# parn Poly(A)-specific ribonuclease PARN, Danio rerio [Q7ZU92]

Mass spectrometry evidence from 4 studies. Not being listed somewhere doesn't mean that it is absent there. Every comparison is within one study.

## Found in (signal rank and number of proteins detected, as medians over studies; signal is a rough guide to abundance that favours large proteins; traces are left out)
• embryo: rank 2100 of 5700 (2 studies, 950 to 3200)
• PAC2 cells: rank 3800 of 6400 (1 study)
• larval trunk: rank 3700 of 5700 (1 study)